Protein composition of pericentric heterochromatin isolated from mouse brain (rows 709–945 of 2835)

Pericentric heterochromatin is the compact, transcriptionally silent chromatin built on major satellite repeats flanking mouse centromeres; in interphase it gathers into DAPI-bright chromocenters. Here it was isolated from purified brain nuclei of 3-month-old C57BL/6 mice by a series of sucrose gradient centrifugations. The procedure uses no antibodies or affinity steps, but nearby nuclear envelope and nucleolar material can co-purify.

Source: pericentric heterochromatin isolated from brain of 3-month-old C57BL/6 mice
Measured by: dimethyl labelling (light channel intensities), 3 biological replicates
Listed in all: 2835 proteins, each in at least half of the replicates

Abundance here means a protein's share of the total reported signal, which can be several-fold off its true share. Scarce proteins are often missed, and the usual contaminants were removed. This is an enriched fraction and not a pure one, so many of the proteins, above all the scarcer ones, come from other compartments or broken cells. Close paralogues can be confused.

Cytochrome c oxidase subunit 2 (Mtco2) [110 ppm]
Constitutive coactivator of PPAR-gamma-like protein 2 (Fam120c) [110 ppm]
Tropomyosin alpha-3 chain (Tpm3) [110 ppm]
Non-selective voltage-gated ion channel VDAC3 (Vdac3) [110 ppm]
Nucleoporin NUP42 (Nup42) [110 ppm]
DnaJ homolog subfamily B member 6 (Dnajb6) [110 ppm]
Nipped-B-like protein (Nipbl) [110 ppm]
General transcription factor 3C polypeptide 4 (Gtf3c4) [110 ppm]
Predicted pseudogene 5478 (Gm5478) [100 ppm]
Calcium/calmodulin-dependent protein kinase II gamma (Camk2g) [100 ppm]
Visinin-like protein 1 (Vsnl1) [100 ppm]
Polyhomeotic-like protein 3 (Phc3) [100 ppm]
Death-inducer obliterator 1 (Dido1) [100 ppm]
Cohesin subunit SA-1 (Stag1) [100 ppm]
Transitional endoplasmic reticulum ATPase (Vcp) [100 ppm]
Protein transport protein Sec31A (Sec31a) [100 ppm]
Nucleoporin NDC1 (Ndc1) [100 ppm]
Spliceosome-associated protein CWC15 homolog (Cwc15) [100 ppm]
Thymocyte nuclear protein 1 (Thyn1) [100 ppm]
RNA-binding protein 12B-A (Rbm12b1) [100 ppm]
E3 ubiquitin-protein ligase RBBP6 (Rbbp6) [100 ppm]
Myelin proteolipid protein (Plp1) [100 ppm]
CCR4-NOT transcription complex subunit 1 (Cnot1) [100 ppm]
ER membrane protein complex subunit 2 (Emc2) [100 ppm]
SWI/SNF complex subunit SMARCC1 (Smarcc1) [100 ppm]
Proliferation-associated protein 2G4 (Pa2g4) [100 ppm]
Protein argonaute-2 (Ago2) [100 ppm]
Phenylalanine--tRNA ligase alpha subunit (Farsa) [100 ppm]
Ribose-phosphate pyrophosphokinase 1 (Prps1) [100 ppm]
Mediator of RNA polymerase II transcription subunit 14 (Med14) [100 ppm]
Dual specificity protein phosphatase 3 (Dusp3) [100 ppm]
Zinc finger CCCH domain-containing protein 14 (Zc3h14) [99 ppm]
tRNA-dihydrouridine(47) synthase [NAD(P)(+)]-like (Dus3l) [98 ppm]
DnaJ homolog subfamily C member 8 (Dnajc8) [98 ppm]
Zinc finger MYM-type protein 2 (Zmym2) [98 ppm]
Peptidyl-prolyl cis-trans isomerase A (Ppia) [98 ppm]
Integrator complex subunit 4 (Ints4) [98 ppm]
Myosin regulatory light chain 12B (Myl12b) [98 ppm]
Transcriptional repressor protein YY1 (Yy1) [97 ppm]
Snf2-related CREBBP activator protein (Srcap) [94 ppm]
BEN domain-containing protein 6 (Bend6) [94 ppm]
Hepatoma-derived growth factor-related protein 2 (Hdgfl2) [94 ppm]
Ribosome biogenesis protein WDR12 (Wdr12) [93 ppm]
Importin subunit alpha-4 (Kpna3) [93 ppm]
PCI domain-containing protein 2 (Pcid2) [93 ppm]
Constitutive coactivator of peroxisome proliferator-activated receptor gamma (Fam120b) [92 ppm]
Ubiquitin-associated protein 2-like (Ubap2l) [92 ppm]
Exportin-2 (Cse1l) [92 ppm]
Signal peptidase complex subunit 2 (Spcs2) [92 ppm]
Polynucleotide 5'-hydroxyl-kinase NOL9 (Nol9) [92 ppm]
Peptidyl-prolyl cis-trans isomerase FKBP8 (Fkbp8) [91 ppm]
NADH dehydrogenase [ubiquinone] 1 alpha subcomplex subunit 10, mitochondrial (Ndufa10) [91 ppm]
Protein FAM98B (Fam98b) [91 ppm]
Cysteine--tRNA ligase, cytoplasmic (Cars1) [91 ppm]
NTF2-related export protein 2 (Nxt2) [91 ppm]
RING-type E3 ubiquitin-protein ligase PPIL2 (Ppil2) [91 ppm]
Cytochrome c1, heme protein, mitochondrial (Cyc1) [90 ppm]
PHD finger protein 3 (Phf3) [90 ppm]
Alpha-crystallin B chain (Cryab) [90 ppm]
AP-2 complex subunit sigma (Ap2s1) [89 ppm]
GPI-anchor transamidase component PIGS (Pigs) [89 ppm]
Aspartate--tRNA ligase, cytoplasmic (Dars1) [89 ppm]
Adenylate kinase isoenzyme 5 (Ak5) [89 ppm]
Zinc finger protein 281 (Znf281) [89 ppm]
Polypyrimidine tract-binding protein 3 (Ptbp3) [89 ppm]
Integrator complex subunit 6 (Ints6) [88 ppm]
Histone deacetylase 1 (Hdac1) [88 ppm]
Emerin (Emd) [88 ppm]
CBP80/20-dependent translation initiation factor (Ctif) [88 ppm]
Transcription factor A, mitochondrial (Tfam) [87 ppm]
ATP-dependent RNA helicase DDX3Y (Ddx3y) [87 ppm]
Mediator of RNA polymerase II transcription subunit 4 (Med4) [87 ppm]
SR-related and CTD-associated factor 8 (Scaf8) [87 ppm]
Importin subunit alpha-5 (Kpna1) [86 ppm]
Mediator of RNA polymerase II transcription subunit 17 (Med17) [86 ppm]
Beta-centractin (Actr1b) [85 ppm]
Mediator of RNA polymerase II transcription subunit 1 (Med1) [85 ppm]
Histone-lysine N-methyltransferase NSD3 (Nsd3) [85 ppm]
General transcription factor IIIC, polypeptide 3 (Gtf3c3) [85 ppm]
Deubiquitinating protein VCPIP1 (Vcpip1) [85 ppm]
Pre-mRNA-processing factor 17 (Cdc40) [84 ppm]
Mediator of RNA polymerase II transcription subunit 24 (Med24) [84 ppm]
Transmembrane emp24 domain-containing protein 9 (Tmed9) [83 ppm]
DnaJ homolog subfamily C member 9 (Dnajc9) [83 ppm]
mRNA export factor GLE1 (Gle1) [83 ppm]
Msx2-interacting protein (Spen) [83 ppm]
Serine/arginine-rich splicing factor 7 (Srsf7) [83 ppm]
Mediator of RNA polymerase II transcription subunit 23 (Med23) [83 ppm]
Homeobox-containing protein 1 (Hmbox1) [83 ppm]
Sentrin-specific protease 7 (Senp7) [82 ppm]
RING finger protein 214 (Rnf214) [82 ppm]
Armadillo repeat-containing protein 6 (Armc6) [82 ppm]
Crooked neck-like protein 1 (Crnkl1) [82 ppm]
Gem-associated protein 5 (Gemin5) [82 ppm]
Histone-lysine N-methyltransferase SETD2 (Setd2) [82 ppm]
PHD finger protein 20-like protein 1 (Phf20l1) [81 ppm]
Retinoblastoma-binding protein 5 (Rbbp5) [81 ppm]
Proline-rich protein 12 (Prr12) [81 ppm]
DNA-directed RNA polymerases I, II, and III subunit RPABC3 (Polr2h) [81 ppm]
Kelch-like protein 22 (Klhl22) [80 ppm]
E3 ubiquitin-protein ligase SHPRH (Shprh) [80 ppm]
Sodium/potassium-transporting ATPase subunit alpha-3 (Atp1a3) [80 ppm]
B-TFIID TATA-box binding protein associated factor 1 (Btaf1) [80 ppm]
AP-1 complex subunit beta-1 (Ap1b1) [79 ppm]
RRP12-like protein (Rrp12) [79 ppm]
Nuclear receptor coactivator 2 (Ncoa2) [79 ppm]
Endoplasmic reticulum-Golgi intermediate compartment protein 1 (Ergic1) [78 ppm]
Retinoic acid-induced protein 1 (Rai1) [78 ppm]
Probable ATP-dependent RNA helicase DDX41 (Ddx41) [78 ppm]
RNA-binding protein 27 (Rbm27) [78 ppm]
Peptidyl-prolyl cis-trans isomerase-like 3 (Ppil3) [78 ppm]
Integrator complex subunit 5 (Ints5) [77 ppm]
ATP-binding cassette sub-family F member 2 (Abcf2) [77 ppm]
DNA (cytosine-5)-methyltransferase 1 (Dnmt1) [77 ppm]
Polycomb group RING finger protein 2 (Pcgf2) [77 ppm]
Luc7-like protein 3 (Luc7l3) [76 ppm]
Homeobox protein cut-like 1 (Cux1) [76 ppm]
Fragile X messenger ribonucleoprotein 1 (Fmr1) [76 ppm]
Sodium/potassium-transporting ATPase subunit alpha-1 (Atp1a1) [76 ppm]
Prostaglandin E synthase 3 (Ptges3) [76 ppm]
Integrator complex subunit 14 (Ints14) [76 ppm]
Protein IWS1 homolog (Iws1) [76 ppm]
DNA repair protein RAD50 (Rad50) [76 ppm]
Cytochrome c oxidase subunit 6B1 (Cox6b1) [76 ppm]
Polyhomeotic-like protein 2 (Phc2) [75 ppm]
Fibroblast growth factor 12 (Fgf12) [75 ppm]
Endoplasmic reticulum membrane protein complex subunit 7 (Emc7) [75 ppm]
Ankyrin-1 (Ank1) [75 ppm]
Polyglutamine-binding protein 1 (Pqbp1) [75 ppm]
Neurogenic differentiation factor 2 (Neurod2) [75 ppm]
DDB1- and CUL4-associated factor 5 (Dcaf5) [74 ppm]
Cleavage and polyadenylation specificity factor subunit 4 (Cpsf4) [74 ppm]
SWI/SNF-related matrix-associated actin-dependent regulator of chromatin subfamily D member 3 (Smarcd3) [74 ppm]
Integrator complex subunit 11 (Ints11) [74 ppm]
H/ACA ribonucleoprotein complex subunit 3 (Nop10) [74 ppm]
Eukaryotic initiation factor 4A-I (Eif4a1) [74 ppm]
Very-long-chain 3-oxoacyl-CoA reductase (Hsd17b12) [73 ppm]
Caprin-1 (Caprin1) [73 ppm]
Zinc finger protein 687 (Znf687) [73 ppm]
Chromodomain-helicase-DNA-binding protein 6 (Chd6) [73 ppm]
Nucleolar and coiled-body phosphoprotein 1 (Nolc1) [73 ppm]
ATPase family AAA domain-containing protein 3A (Atad3a) [72 ppm]
NADH dehydrogenase [ubiquinone] flavoprotein 2, mitochondrial (Ndufv2) [72 ppm]
Zinc finger CCHC domain-containing protein 18 (Zcchc18) [72 ppm]
ATP-dependent RNA helicase DHX8 (Dhx8) [72 ppm]
Zinc finger protein 532 (Znf532) [72 ppm]
Cytoplasmic FMR1-interacting protein 2 (Cyfip2) [72 ppm]
ATP synthase peripheral stalk subunit OSCP, mitochondrial (Atp5po) [71 ppm]
G patch domain-containing protein 8 (Gpatch8) [71 ppm]
Synaptotagmin-1 (Syt1) [71 ppm]
Protein transport protein Sec61 subunit beta (Sec61b) [71 ppm]
Metallophosphoesterase domain-containing protein 1 (Mpped1) [70 ppm]
SWI/SNF-related matrix-associated actin-dependent regulator of chromatin subfamily A containing DEAD/H box 1 (Smarcad1) [70 ppm]
Purine-rich element-binding protein gamma (Purg) [70 ppm]
Bromodomain-containing protein 2 (Brd2) [69 ppm]
RNA-binding protein FXR1 (Fxr1) [69 ppm]
NF-kappa-B-repressing factor (Nkrf) [69 ppm]
Prohibitin 1 (Phb1) [69 ppm]
ADP/ATP translocase 2 (Slc25a5) [69 ppm]
Reticulocalbin-2 (Rcn2) [69 ppm]
Enhancer of mRNA-decapping protein 4 (Edc4) [68 ppm]
DNA ligase 3 (Lig3) [68 ppm]
Phenylalanine--tRNA ligase beta subunit (Farsb) [68 ppm]
Zinc finger CCCH domain-containing protein 18 (Zc3h18) [68 ppm]
Nuclear pore complex protein Nup50 (Nup50) [68 ppm]
Leucine--tRNA ligase, cytoplasmic (Lars1) [68 ppm]
DDB1- and CUL4-associated factor 7 (Dcaf7) [68 ppm]
Transcription initiation factor TFIID subunit 9 (Taf9) [67 ppm]
Protein O-linked-mannose beta-1,4-N-acetylglucosaminyltransferase 2 (Pomgnt2) [67 ppm]
BTB/POZ domain-containing protein KCTD1 (Kctd1) [66 ppm]
Collagen alpha-1(I) chain (Col1a1) [66 ppm]
Delta(14)-sterol reductase LBR (Lbr) [66 ppm]
Zinc finger CCCH-type with G patch domain-containing protein (Zgpat) [66 ppm]
U4/U6 small nuclear ribonucleoprotein Prp31 (Prpf31) [66 ppm]
RNA-binding protein 45 (Rbm45) [66 ppm]
Bromodomain-containing protein 7 (Brd7) [65 ppm]
RIKEN cDNA 2410002F23 gene (2410002F23Rik) [65 ppm]
Zinc finger with KRAB and SCAN domains 16 (Zkscan16) [65 ppm]
DNA-binding protein SATB2 (Satb2) [65 ppm]
Dolichyl-diphosphooligosaccharide--protein glycosyltransferase subunit TUSC3 (Tusc3) [65 ppm]
Nucleus accumbens-associated protein 2 (Nacc2) [65 ppm]
RNA-binding protein 42 (Rbm42) [65 ppm]
Zinc finger and BTB domain-containing protein 7A (Zbtb7a) [65 ppm]
Cytochrome c, somatic (Cycs) [64 ppm]
Ribosome biogenesis regulatory protein homolog (Rrs1) [64 ppm]
Protein FAM168A (Fam168a) [64 ppm]
Vacuolar protein sorting-associated protein 72 homolog (Vps72) [64 ppm]
Nuclear cap-binding protein subunit 3 (Ncbp3) [64 ppm]
BPTF-associated chromatin complex component 1 (Bacc1) [64 ppm]
Serine and arginine-rich splicing factor 12 (Srsf12) [64 ppm]
Unconventional myosin-IXa (Myo9a) [63 ppm]
SOSS complex subunit C (Inip) [63 ppm]
General transcription and DNA repair factor IIH helicase/translocase subunit XPB (Ercc3) [63 ppm]
Guanine nucleotide-binding protein G(I)/G(S)/G(T) subunit beta-1 (Gnb1) [63 ppm]
Dolichyl-diphosphooligosaccharide--protein glycosyltransferase subunit STT3B (Stt3b) [63 ppm]
Oxysterol-binding protein-related protein 8 (Osbpl8) [62 ppm]
SAP30-binding protein (Sap30bp) [62 ppm]
Histone-lysine N-methyltransferase EHMT1 (Ehmt1) [62 ppm]
Mediator of RNA polymerase II transcription subunit 8 (Med8) [61 ppm]
Pre-mRNA-splicing factor CWC22 homolog (Cwc22) [61 ppm]
ER membrane protein complex subunit 8 (Emc8) [61 ppm]
Zinc finger MYM-type protein 3 (Zmym3) [61 ppm]
Heat shock 70 kDa protein 12A (Hspa12a) [61 ppm]
Breast cancer metastasis-suppressor 1-like protein (Brms1l) [61 ppm]
Nuclear respiratory factor 1 (Nrf1) [61 ppm]
SURP and G-patch domain-containing protein 1 (Sugp1) [61 ppm]
Cap-specific mRNA (nucleoside-2'-O-)-methyltransferase 1 (Cmtr1) [61 ppm]
Periphilin-1 (Pphln1) [60 ppm]
GTP-binding protein 4 (Gtpbp4) [60 ppm]
DNA mismatch repair protein Msh2 (Msh2) [60 ppm]
Exosome complex exonuclease RRP44 (Dis3) [60 ppm]
Actin-related protein 5 (Actr5) [60 ppm]
Lysine-specific demethylase 5A (Kdm5a) [60 ppm]
DDB1- and CUL4-associated factor 1 (Dcaf1) [60 ppm]
RNA cytosine C(5)-methyltransferase NSUN2 (Nsun2) [60 ppm]
La-related protein 7 (Larp7) [60 ppm]
Glucocorticoid receptor (Nr3c1) [60 ppm]
Glucocorticoid modulatory element-binding protein 2 (Gmeb2) [59 ppm]
Kinesin-like protein KIF2A (Kif2a) [59 ppm]
Cytochrome c oxidase subunit 6A1, mitochondrial (Cox6a1) [59 ppm]
Prospero homeobox protein 1 (Prox1) [59 ppm]
Far upstream element (FUSE) binding protein 3 (Fubp3) [59 ppm]
Transcription initiation factor TFIID subunit 10 (Taf10) [58 ppm]
Pre-mRNA-processing factor 40 homolog B (Prpf40b) [58 ppm]
Integrator complex subunit 10 (Ints10) [58 ppm]
Splicing factor Cactin (Cactin) [58 ppm]
ATP synthase F(1) complex subunit delta, mitochondrial (Atp5f1d) [58 ppm]
Bromodomain-containing protein 1 (Brd1) [58 ppm]
Casein kinase II subunit alpha' (Csnk2a2) [58 ppm]
14-3-3 protein beta/alpha (Ywhab) [57 ppm]
E3 UFM1-protein ligase 1 (Ufl1) [57 ppm]
Synapsin-2 (Syn2) [57 ppm]
Mortality factor 4-like protein 1 (Morf4l1) [57 ppm]
Zinc finger and BTB domain-containing protein 20 (Zbtb20) [57 ppm]
Protein TASOR (Tasor) [57 ppm]
Zinc fingers and homeoboxes protein 1 (Zhx1) [57 ppm]
Basic helix-loop-helix ARNT-like protein 1 (Bmal1) [57 ppm]